## Aedes aegypti eIF3-S10 – Eukaryotic translation initiation factor 3 subunit A [Q173M7]

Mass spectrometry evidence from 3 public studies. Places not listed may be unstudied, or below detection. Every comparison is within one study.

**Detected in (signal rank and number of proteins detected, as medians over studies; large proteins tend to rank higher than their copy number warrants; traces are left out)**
  Aag-2 cells (Aedes aegypti with Chikungunya virus)  no. 35 of 1300 (1 study)
  Aag-2 cells  no. 45 of 1400 (1 study)
  midgut  no. 230 of 2900 (1 study)
  testis (Aedes aegypti with Wolbachia pipientis)  no. 280 of 2400 (1 study)
  embryo (Aedes aegypti with Wolbachia pipientis)  no. 200 of 1000 (1 study)